Macaca fascicularis FAM131B Family with sequence similarity 131 member B [A0A2K5X369]

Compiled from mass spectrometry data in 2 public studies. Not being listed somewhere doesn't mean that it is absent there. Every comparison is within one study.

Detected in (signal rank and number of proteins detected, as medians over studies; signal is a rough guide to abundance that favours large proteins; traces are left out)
  cerebral cortex; #1700 of 5300 (1 study)
  spinal cord; #3100 of 5200 (1 study)

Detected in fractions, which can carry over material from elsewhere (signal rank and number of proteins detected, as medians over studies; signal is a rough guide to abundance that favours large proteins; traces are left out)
  cerebral cortex, synaptosomes; #1100 of 7900 (1 study)